# DKFZp686P17171 – Uncharacterized protein DKFZp686P17171, Homo sapiens

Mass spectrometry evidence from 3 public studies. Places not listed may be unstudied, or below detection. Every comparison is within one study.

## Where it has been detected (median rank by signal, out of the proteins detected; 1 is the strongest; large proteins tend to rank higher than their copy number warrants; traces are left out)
  GAMG cells: #1300 of 7400 (1 study)
  T24 cells: #3300 of 5700 (1 study)

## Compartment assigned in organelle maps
  stress granule: HEK293 cells